# NAD-capped RNA hydrolase NudC (nudC), Escherichia coli

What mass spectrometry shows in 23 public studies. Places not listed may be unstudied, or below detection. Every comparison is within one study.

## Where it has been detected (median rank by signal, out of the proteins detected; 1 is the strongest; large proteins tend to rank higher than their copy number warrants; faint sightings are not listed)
  cultured cells — no. 1200 of 2200 (19 studies, middle half 950 to 1300)
  cultured cells (Escherichia coli with Escherichia virus T7) — no. 1500 of 2700 (1 study)
  cultured cells (Escherichia coli with Escherichia phage hildybeyeler) — no. 1400 of 2400 (1 study)
  biofilm — no. 1700 of 2400 (1 study)

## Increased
  OOPS interphase (protein-RNA adducts) from UV-cross-linked Escherichia coli K-12 DH5α cells grown in M9LB medium | early stationary phase vs exponential phase | 1.6× (n=3)
  soluble fraction of E. coli delta metC cells grown in minimal medium to stationary phase | Resc4 expression vs natural metC expression | 1.6× (n=3)

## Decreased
  Escherichia coli K-12 cells | editing-deficient IleRS vs wild-type IleRS, both with clpB deletion and norvaline added | 1.6× (n=4)
  engineered formatotrophic Escherichia coli K4 strains | evolved K4Me1 vs K4e parental strain | 2.3× (n=3)